## Human nuclear-extract proteins captured by a modified A-allele AMANZI lncRNA bait versus a control RNA

AMANZI is a long non-coding RNA in the same chromatin domain as the pro-inflammatory cytokine gene IL1B and the anti-inflammatory cytokine gene IL37. It dampens IL1B expression by switching on IL37 transcription. A biotinylated AMANZI RNA fragment carrying the A allele of the common variant rs16944, in a modified form, was immobilized on streptavidin beads and incubated with nuclear extract from cultured human cells. Its captured proteins were compared with those captured by a matched sense-strand negative-control RNA.

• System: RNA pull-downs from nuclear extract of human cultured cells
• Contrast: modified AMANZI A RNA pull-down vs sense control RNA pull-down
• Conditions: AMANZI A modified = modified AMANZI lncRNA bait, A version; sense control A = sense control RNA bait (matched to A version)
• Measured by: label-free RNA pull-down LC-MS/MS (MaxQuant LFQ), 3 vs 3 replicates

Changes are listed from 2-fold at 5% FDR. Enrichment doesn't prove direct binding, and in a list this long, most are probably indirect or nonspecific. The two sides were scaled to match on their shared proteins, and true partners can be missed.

Of 1614 proteins compared, 216 were enriched.

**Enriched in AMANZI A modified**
• PTBP3 – Polypyrimidine tract-binding protein 3	1300-fold, 3/3 agree, q=1e-08
• PTBP1 – Polypyrimidine tract-binding protein 1	670-fold, 3/3 agree, q=3e-11
• LRPPRC – Leucine-rich PPR motif-containing protein, mitochondrial	430-fold, 3/3 agree, q=1e-10
• MBNL1 – Muscleblind-like protein 1	110-fold, 3/3 agree, q=1e-08
• SREK1 – Splicing regulatory glutamine/lysine-rich protein 1	100-fold, 3/3 agree, q=5e-10
• FUBP3 – Far upstream element-binding protein 3	97-fold, 3/3 agree, q=6e-10
• SLIRP – SRA stem-loop-interacting RNA-binding protein, mitochondrial	88-fold, 3/3 agree, q=6e-07
• B3KRJ9 – Splicing regulatory glutamine/lysine-rich protein 1	47-fold, 3/3 agree, q=9e-08
• TIAL1 – Nucleolysin TIAR	39-fold, 3/3 agree, q=2e-06
• MATR3 – Matrin-3	37-fold, 3/3 agree, q=9e-11
• SRSF11 – Serine/arginine-rich splicing factor 11	34-fold, 3/3 agree, q=5e-11
• PUF60 – Poly(U)-binding-splicing factor PUF60	29-fold, 3/3 agree, q=5e-11
• KHSRP – Far upstream element-binding protein 2	25-fold, 3/3 agree, q=6e-10
• PDCD11 – Protein RRP5 homolog	13-fold, 3/3 agree, q=7e-10
• STAU1 – Double-stranded RNA-binding protein Staufen homolog 1	11-fold, 3/3 agree, q=3e-07
• PCBP1 – Poly(rC)-binding protein 1	9.3-fold, 3/3 agree, q=9e-10
• SUGP2 – SURP and G-patch domain-containing protein 2	9.3-fold, 3/3 agree, q=3e-10
• ELAVL1 – ELAV-like protein 1	9.1-fold, 3/3 agree, q=7e-10
• MRPL11 – Large ribosomal subunit protein uL11m	8.8-fold, 3/3 agree, q=2e-06
• CPSF7 – Cleavage and polyadenylation specificity factor subunit 7	8.2-fold, 3/3 agree, q=6e-10
• YTHDF1 – YTH domain-containing family protein 1	7.6-fold, 3/3 agree, q=8e-06
• FHL2 – Four and a half LIM domains protein 2	7.5-fold, 3/3 agree, q=3e-06
• RPL22 – Large ribosomal subunit protein eL22	7.1-fold, 3/3 agree, q=2e-09
• KNL1 – Outer kinetochore KNL1 complex subunit KNL1	6.8-fold, 3/3 agree, q=3e-07
• TRANK1 – TPR and ankyrin repeat-containing protein 1	6.8-fold, 3/3 agree, q=2e-05
• BRCA2 – Breast cancer type 2 susceptibility protein	6.6-fold, 3/3 agree, q=1e-07
• PCBP2 – Poly(rC) binding protein 2	6.5-fold, 3/3 agree, q=9e-07
• YTHDF3 – YTH domain-containing family protein 3	5.9-fold, 3/3 agree, q=9e-08
• CIRBP – Cold-inducible RNA-binding protein	5.5-fold, 3/3 agree, q=1e-08
• MYEF2 – Myelin expression factor 2	4.9-fold, 3/3 agree, q=2e-07
• RBM39 – RNA-binding protein 39	4.9-fold, 3/3 agree, q=4e-09
• YTHDC2 – 3'-5' RNA helicase YTHDC2	4.7-fold, 3/3 agree, q=3e-07
• REXO4 – RNA exonuclease 4	4.7-fold, 3/3 agree, q=9e-08
• YTHDF2 – YTH domain-containing family protein 2	4.6-fold, 3/3 agree, q=1e-08
• IGF2BP2 – Insulin-like growth factor 2 mRNA-binding protein 2	4.6-fold, 3/3 agree, q=6e-09
• TUT7 – Terminal uridylyltransferase 7	4.3-fold, 3/3 agree, q=1e-07
• JUND – Transcription factor JunD	4.1-fold, 3/3 agree, q=2e-07
• TOE1 – Target of EGR1 protein 1	3.9-fold, 3/3 agree, q=7e-09
• H1-4 – Histone H1.4	3.9-fold, 2/2 agree, q=5e-05
• CSTF1 – Cleavage stimulation factor subunit 1	3.7-fold, 3/3 agree, q=5e-06
• UTP14A – U3 small nucleolar RNA-associated protein 14 homolog A	3.6-fold, 3/3 agree, q=6e-06
• RSL1D1 – Ribosomal L1 domain-containing protein 1	3.5-fold, 3/3 agree, q=4e-08
• MCCC1 – Methylcrotonoyl-CoA carboxylase subunit alpha, mitochondrial	3.4-fold, 3/3 agree, q=2e-08
• SSB – Lupus La protein	3.4-fold, 3/3 agree, q=2e-07
• ACACB – Acetyl-CoA carboxylase 2	3.3-fold, 3/3 agree, q=7e-05
• CSTF3 – Cleavage stimulation factor subunit 3	3.3-fold, 3/3 agree, q=1e-05
• DHX36 – ATP-dependent DNA/RNA helicase DHX36	3.3-fold, 3/3 agree, q=2e-06
• ISG20L2 – Interferon-stimulated 20 kDa exonuclease-like 2	3.3-fold, 3/3 agree, q=1e-07
• PC – Pyruvate carboxylase, mitochondrial	3.3-fold, 3/3 agree, q=4e-06
• GPATCH8 – G patch domain-containing protein 8	3.3-fold, 3/3 agree, q=4e-08
• PARK7 – Parkinson disease protein 7	3.3-fold, 3/3 agree, q=0.0005
• HMGA1 – High mobility group protein HMG-I/HMG-Y	3.2-fold, 3/3 agree, q=5e-05
• PCCB – Propionyl-CoA carboxylase beta chain, mitochondrial	3.2-fold, 3/3 agree, q=1e-07
• NSUN5 – 28S rRNA (cytosine-C(5))-methyltransferase	3.1-fold, 3/3 agree, q=3e-06
• SREK1IP1 – Protein SREK1IP1	3.1-fold, 3/3 agree, q=3e-05
• ATF7 – Cyclic AMP-dependent transcription factor ATF-7	3.1-fold, 3/3 agree, q=4e-05
• TIMM13 – Mitochondrial import inner membrane translocase subunit Tim13	3.1-fold, 3/3 agree, q=1e-05
• ZCCHC17 – Zinc finger CCHC domain-containing protein 17	3-fold, 3/3 agree, q=4e-07
• TAF4 – Transcription initiation factor TFIID subunit 4	3-fold, 3/3 agree, q=7e-07
• NFIC – Nuclear factor 1 C-type	3-fold, 3/3 agree, q=1e-05
• FOXP1 – Forkhead box protein P1	3-fold, 3/3 agree, q=3e-06
• NFIX – Nuclear factor 1	3-fold, 3/3 agree, q=4e-06
• ACACA – Acetyl-CoA carboxylase 1	2.9-fold, 3/3 agree, q=5e-08
• EEIG2 – EEIG family member 2	2.9-fold, 3/3 agree, q=1e-06
• DBT – Lipoamide acyltransferase component of branched-chain alpha-keto acid dehydrogenase complex, mitochondrial	2.9-fold, 3/3 agree, q=6e-05
• HMGB1/HMGB1P1 – High mobility group protein B1	2.9-fold, 3/3 agree, q=5e-05
• RBM28 – RNA-binding protein 28	2.8-fold, 3/3 agree, q=4e-08
• TRMT6 – tRNA (adenine(58)-N(1))-methyltransferase non-catalytic subunit TRM6	2.8-fold, 3/3 agree, q=0.0002
• CCDC59 – Thyroid transcription factor 1-associated protein 26	2.8-fold, 3/3 agree, q=9e-06
• WASF2 – Actin-binding protein WASF2	2.7-fold, 3/3 agree, q=2e-05
• DNAJC10 – DnaJ homolog subfamily C member 10	2.7-fold, 3/3 agree, q=0.005
• TAF1/TAF1L – Transcription initiation factor TFIID subunit 1	2.7-fold, 3/3 agree, q=4e-06
• HNRNPM – Heterogeneous nuclear ribonucleoprotein M	2.7-fold, 3/3 agree, q=7e-07
• ABI1 – Abl interactor 1	2.7-fold, 3/3 agree, q=4e-05
• VEZF1 – Vascular endothelial zinc finger 1	2.7-fold, 3/3 agree, q=6e-07
• RP9 – Retinitis pigmentosa 9 protein	2.7-fold, 3/3 agree, q=2e-05
• BRK1 – Protein BRICK1	2.7-fold, 3/3 agree, q=0.004
• AHRR – Aryl hydrocarbon receptor repressor	2.6-fold, 3/3 agree, q=2e-05
• CSTF2T – Cleavage stimulation factor subunit 2 tau variant	2.6-fold, 3/3 agree, q=7e-06
• RPL31 – Large ribosomal subunit protein eL31	2.6-fold, 3/3 agree, q=2e-06
• TAF5 – Transcription initiation factor TFIID subunit 5	2.6-fold, 3/3 agree, q=1e-05
• ZBTB5 – Zinc finger and BTB domain-containing protein 5	2.6-fold, 3/3 agree, q=0.0004
• ATF2 – Cyclic AMP-dependent transcription factor ATF-2	2.5-fold, 3/3 agree, q=5e-05
• RPLP2 – Large ribosomal subunit protein P2	2.5-fold, 3/3 agree, q=0.0007
• H1-5 – Histone H1.5	2.5-fold, 3/3 agree, q=1e-06
• PML – Protein PML	2.5-fold, 3/3 agree, q=0.0002
• TUBB8 – Tubulin beta-8 chain	2.5-fold, 3/3 agree, q=6e-06
• H1-3 – Histone H1.3	2.5-fold, 3/3 agree, q=1e-06
• TAF8 – Transcription initiation factor TFIID subunit 8	2.5-fold, 3/3 agree, q=6e-06
• SRBD1 – S1 RNA-binding domain-containing protein 1	2.5-fold, 3/3 agree, q=2e-07
• DIMT1 – Dimethyladenosine transferase	2.4-fold, 3/3 agree, q=4e-07
• METTL16 – RNA N(6)-adenosine-methyltransferase METTL16	2.4-fold, 3/3 agree, q=0.0002
• ARNT – Aryl hydrocarbon receptor nuclear translocator	2.4-fold, 3/3 agree, q=1e-05
• TMA16 – Translation machinery-associated protein 16	2.4-fold, 3/3 agree, q=0.0003
• MCCC2 – Methylcrotonoyl-CoA carboxylase beta chain, mitochondrial	2.4-fold, 3/3 agree, q=6e-06
• ERI1 – 3'-5' exoribonuclease 1	2.4-fold, 3/3 agree, q=5e-07
• RBFOX2 – RNA binding protein fox-1 homolog 2	2.4-fold, 3/3 agree, q=0.002
• TCF12 – Transcription factor 12	2.4-fold, 3/3 agree, q=3e-06
• PYHIN1 – Pyrin and HIN domain-containing protein 1	2.4-fold, 3/3 agree, q=0.0008
• QSER1 – Glutamine and serine-rich protein 1	2.4-fold, 3/3 agree, q=3e-06
• H2BNB9 – ETV6/INO80D fusion protein	2.4-fold, 3/3 agree, q=4e-05
• YY1AP1 – YY1-associated protein 1	2.4-fold, 3/3 agree, q=0.001
• KIFC1 – Kinesin-like protein KIFC1	2.3-fold, 3/3 agree, q=5e-05
• SLC2A1 – Solute carrier family 2, facilitated glucose transporter member 1	2.3-fold, 3/3 agree, q=0.002
• RPL28 – Large ribosomal subunit protein eL28	2.3-fold, 3/3 agree, q=4e-05
• IARS1 – Isoleucine--tRNA ligase, cytoplasmic	2.3-fold, 3/3 agree, q=0.0002
• KLF13 – Krueppel-like factor 13	2.3-fold, 3/3 agree, q=1e-05
• TOPBP1 – DNA topoisomerase 2-binding protein 1	2.3-fold, 3/3 agree, q=0.0008
• CEBPA – CCAAT/enhancer-binding protein alpha	2.3-fold, 3/3 agree, q=0.0002
• RESF1 – Retroelement silencing factor 1	2.2-fold, 3/3 agree, q=6e-05
• U2AF2 – Splicing factor U2AF 65 kDa subunit	2.2-fold, 3/3 agree, q=3e-06
• CENPU – Centromere protein U	2.2-fold, 3/3 agree, q=5e-05
• SPOUT1 – 28S rRNA (uridine-N(3))-methyltransferase	2.2-fold, 3/3 agree, q=1e-05
• IRF8 – Interferon regulatory factor 8	2.2-fold, 3/3 agree, q=0.0005
• RPL30 – Large ribosomal subunit protein eL30	2.2-fold, 3/3 agree, q=3e-06
• DDX24 – ATP-dependent RNA helicase DDX24	2.2-fold, 3/3 agree, q=2e-07
• TAF6 – Transcription initiation factor TFIID subunit 6	2.2-fold, 3/3 agree, q=0.0001
• HEATR3 – HEAT repeat-containing protein 3	2.2-fold, 3/3 agree, q=0.0002
• ZBTB34 – Zinc finger and BTB domain-containing protein 34	2.2-fold, 3/3 agree, q=2e-06
• TAF2 – Transcription initiation factor TFIID subunit 2	2.2-fold, 3/3 agree, q=2e-05
• RPL36A – Large ribosomal subunit protein eL42	2.2-fold, 3/3 agree, q=0.0001
• DHX37 – Probable ATP-dependent RNA helicase DHX37	2.2-fold, 3/3 agree, q=7e-07
• TET3 – Methylcytosine dioxygenase TET3	2.2-fold, 3/3 agree, q=5e-05
• DHX30 – ATP-dependent RNA helicase DHX30	2.2-fold, 3/3 agree, q=8e-07
• RSBN1 – Lysine-specific demethylase 9	2.2-fold, 3/3 agree, q=2e-07
• RBM3 – RNA-binding protein 3	2.2-fold, 3/3 agree, q=6e-06
• NUDT21 – Cleavage and polyadenylation specificity factor subunit 5	2.2-fold, 3/3 agree, q=4e-07
• EEF1A1/EEF1A1P5 – Elongation factor 1-alpha 1	2.1-fold, 3/3 agree, q=6e-05
• BDH1 – D-beta-hydroxybutyrate dehydrogenase, mitochondrial	2.1-fold, 3/3 agree, q=0.0005
• SMAP2 – Stromal membrane-associated protein 2	2.1-fold, 3/3 agree, q=0.0003
• RPL13A – Large ribosomal subunit protein uL13	2.1-fold, 3/3 agree, q=0.0007
• CAPZA1 – F-actin-capping protein subunit alpha-1	2.1-fold, 3/3 agree, q=0.0004
• U2AF1 – Splicing factor U2AF 35 kDa subunit	2.1-fold, 3/3 agree, q=5e-06
• SP1 – Transcription factor Sp1	2.1-fold, 3/3 agree, q=9e-05
• BPTF – Nucleosome-remodeling factor subunit BPTF	2.1-fold, 3/3 agree, q=0.004
• H1-0 – Histone H1.0	2.1-fold, 3/3 agree, q=1e-05
• DACH1 – Dachshund homolog 1	2.1-fold, 3/3 agree, q=6e-06
• TUFM – Elongation factor Tu, mitochondrial	2.1-fold, 3/3 agree, q=0.0004
• NPM1 – Nucleophosmin	2.1-fold, 3/3 agree, q=8e-05
• SFXN1 – Sideroflexin-1	2-fold, 3/3 agree, q=0.004
• RPL27 – Large ribosomal subunit protein eL27	2-fold, 3/3 agree, q=6e-06
• DGKZ – Diacylglycerol kinase zeta	2-fold, 3/3 agree, q=3e-06
• RPL29 – Large ribosomal subunit protein eL29	2-fold, 3/3 agree, q=0.0006
• IMMT – MICOS complex subunit MIC60	2-fold, 3/3 agree, q=0.0001
• RPL5 – Large ribosomal subunit protein uL18	2-fold, 3/3 agree, q=1e-05
• RSBN1L – Lysine-specific demethylase RSBN1L	2-fold, 3/3 agree, q=5e-06
• SRP14 – Signal recognition particle 14 kDa protein	2-fold, 3/3 agree, q=7e-06

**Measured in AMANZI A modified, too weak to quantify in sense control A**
• CELF1 – CUGBP Elav-like family member 1	3/3 replicates
• B4E0X8 – Far upstream element-binding protein 1	3/3 replicates
• LRRC8C – Volume-regulated anion channel subunit LRRC8C	3/3 replicates
• HARS2 – Histidine--tRNA ligase, mitochondrial	3/3 replicates
• EPRS1 – Bifunctional glutamate/proline--tRNA ligase	3/3 replicates
• KARS1 – Lysine--tRNA ligase	3/3 replicates
• PATL1 – Protein PAT1 homolog 1	3/3 replicates
• PTBP2 – Polypyrimidine tract-binding protein 2	3/3 replicates
• DARS1 – Aspartate--tRNA ligase, cytoplasmic	3/3 replicates
• GTPBP10 – GTP-binding protein 10	3/3 replicates
• RARS1 – Arginine--tRNA ligase, cytoplasmic	3/3 replicates
• AGO2 – Protein argonaute-2	3/3 replicates
• CREB1 – Cyclic AMP-responsive element-binding protein 1	3/3 replicates
• AIMP1 – Aminoacyl tRNA synthase complex-interacting multifunctional protein 1	3/3 replicates
• LSM1 – U6 snRNA-associated Sm-like protein LSm1	3/3 replicates
• THUMPD1 – THUMP domain-containing protein 1	3/3 replicates
• PTCD2 – Pentatricopeptide repeat-containing protein 2, mitochondrial	3/3 replicates
• LRRC8D – Volume-regulated anion channel subunit LRRC8D	3/3 replicates
• FOSL2 – Fos-related antigen 2	3/3 replicates
• MPHOSPH6 – M-phase phosphoprotein 6	3/3 replicates
• ZNF597 – Zinc finger protein 597	3/3 replicates
• SP110 – Sp110 nuclear body protein	3/3 replicates
• TIMM8B – Mitochondrial import inner membrane translocase subunit Tim8 B	3/3 replicates
• SLC4A1AP – Kanadaptin	3/3 replicates
• PIP5K1C – Phosphatidylinositol 4-phosphate 5-kinase type-1 gamma	3/3 replicates
• RRP9 – U3 small nucleolar RNA-interacting protein 2	3/3 replicates
• AIMP2 – Aminoacyl tRNA synthase complex-interacting multifunctional protein 2	3/3 replicates
• MRPS17 – Small ribosomal subunit protein uS17m	3/3 replicates
• OBSL1 – Obscurin-like protein 1	3/3 replicates
• MGMT – Methylated-DNA--protein-cysteine methyltransferase	3/3 replicates
• S100A4 – Protein S100-A4	3/3 replicates
• SATB2 – DNA-binding protein SATB2	3/3 replicates
• APEX1 – DNA repair nuclease/redox regulator APEX1	3/3 replicates
• ATP5PD – ATP synthase peripheral stalk subunit d, mitochondrial	3/3 replicates
• NEIL1 – Endonuclease 8-like 1	3/3 replicates
• MOB4 – MOB-like protein phocein	3/3 replicates
• STING1 – Stimulator of interferon genes protein	3/3 replicates
• FCF1 – rRNA-processing protein FCF1 homolog	3/3 replicates
• ZNF593 – Zinc finger protein 593	3/3 replicates
• LRRC8A – Volume-regulated anion channel subunit LRRC8A	3/3 replicates
• MED19 – Mediator of RNA polymerase II transcription subunit 19	3/3 replicates
• TMEM126B – Complex I assembly factor TMEM126B, mitochondrial	3/3 replicates
• HMGXB4 – HMG domain-containing protein 4	3/3 replicates
• FOXP2 – Forkhead box protein P2	3/3 replicates
• RFX3 – Transcription factor RFX3	3/3 replicates
• OGDH – 2-oxoglutarate dehydrogenase complex component E1	3/3 replicates
• CHCHD3 – MICOS complex subunit MIC19	3/3 replicates
• EPB41 – Protein 4.1	3/3 replicates
• SATB1 – DNA-binding protein SATB1	3/3 replicates
• ATP1A1 – Sodium/potassium-transporting ATPase subunit alpha-1	3/3 replicates
• WDFY4 – WD repeat- and FYVE domain-containing protein 4	3/3 replicates
• DSN1 – Kinetochore-associated protein DSN1 homolog	3/3 replicates
• CERS2 – Ceramide synthase 2	3/3 replicates
• MRPL37 – Large ribosomal subunit protein mL37	3/3 replicates
• TSNARE1 – t-SNARE domain-containing protein 1	3/3 replicates
• SLC27A3 – Long-chain fatty acid transport protein 3	3/3 replicates
• ABT1 – Activator of basal transcription 1	3/3 replicates
• EMILIN2 – EMILIN-2	3/3 replicates
• SLC35E1 – Solute carrier family 35 member E1	3/3 replicates
• AUP1 – Lipid droplet-regulating VLDL assembly factor AUP1	3/3 replicates
• EPB41L2 – Band 4.1-like protein 2	3/3 replicates
• MRPL58 – Large ribosomal subunit protein mL62	3/3 replicates
• NOP16 – Nucleolar protein 16	3/3 replicates
• CENPT – Centromere protein T	3/3 replicates
• SCAMP3 – Secretory carrier-associated membrane protein 3	3/3 replicates
• NUP62 – Nuclear pore glycoprotein p62	3/3 replicates
• POU2F1 – POU domain, class 2, transcription factor 1	3/3 replicates
• GPAT4 – Glycerol-3-phosphate acyltransferase 4	3/3 replicates
• MIS12 – Protein MIS12 homolog	3/3 replicates

The most strongly enriched proteins are polypyrimidine tract binders (PTBP3, PTBP1, and PTBP2, which is detected only with the bait), together with splicing regulators such as SREK1, MBNL1, PUF60, KHSRP and the FUBP family. The m6A reader proteins YTHDF1 and YTHDF3 are also enriched, as are several aminoacyl-tRNA synthetases. Mitochondrial RNA-binding proteins such as LRPPRC and SLIRP rank high, so the nuclear extract was not free of mitochondrial material; the source cell type is not stated.